Drosophila melanogaster CG14286 – UPF0488 protein CG14286

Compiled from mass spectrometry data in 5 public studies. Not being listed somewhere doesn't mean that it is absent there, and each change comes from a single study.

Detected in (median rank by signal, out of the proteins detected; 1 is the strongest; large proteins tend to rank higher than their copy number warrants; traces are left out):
• preblastoderm embryo extract [#1300 of 2500 (1 study)]
• prepupa [#3400 of 6900 (1 study)]
• larva [#3200 of 5000 (1 study)]

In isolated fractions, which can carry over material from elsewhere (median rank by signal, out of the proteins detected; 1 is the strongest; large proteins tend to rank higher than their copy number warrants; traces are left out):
• L2-4 cells, chromatin [#770 of 3400 (1 study)]

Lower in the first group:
• P. entomophila infection (6 h) vs uninfected — dissected guts of adult male Drosophila melanogaster — 1.6-fold (n=5)

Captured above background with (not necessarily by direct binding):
• cytosolic V5-TurboID vs lacZ without TurboID — NeutrAvidin pull-downs of biotinylated proteins from fat body of Drosophila melanogaster larvae 6 h after wing imaginal disc ablation — 9.8-fold (n=3)
• cytosolic V5-TurboID vs lacZ without TurboID — NeutrAvidin pull-downs of biotinylated proteins from fat body of Drosophila melanogaster larvae 0 h after wing imaginal disc ablation — 9-fold (n=3)
• cytosolic V5-TurboID vs lacZ without TurboID — NeutrAvidin pull-downs of biotinylated proteins from fat body of non-ablated Drosophila melanogaster larvae, sampled at the 0 h time point — 11-fold (n=3)